# PE 18:2_22:1

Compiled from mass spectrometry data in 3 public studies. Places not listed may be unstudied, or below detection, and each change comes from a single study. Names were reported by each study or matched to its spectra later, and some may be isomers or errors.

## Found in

- MCF-7 cells (Homo sapiens) [1 study]
- A549 cells (Homo sapiens) [1 study]
- liver (Mus musculus) [1 study]
- liver tumor (Mus musculus) [1 study]

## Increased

- doxycycline vs no doxycycline, full-length NRF2 construct — human A549 lung cancer cells with doxycycline-inducible NRF2 shRNA and rescue construct — 1.7x (n=4)